# TAGLN2 (Transgelin) in Felis catus

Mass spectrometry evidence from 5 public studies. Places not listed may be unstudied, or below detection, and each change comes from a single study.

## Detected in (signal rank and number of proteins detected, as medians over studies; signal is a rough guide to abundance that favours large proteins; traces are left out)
• renal medulla	no. 77 of 2400 (1 study)
• renal cortex	no. 160 of 2600 (1 study)
• oocytes	no. 270 of 3200 (1 study)
• blood serum	no. 280 of 1600 (1 study)
• connective tissue	no. 490 of 1800 (1 study)
• brain	no. 790 of 1300 (1 study)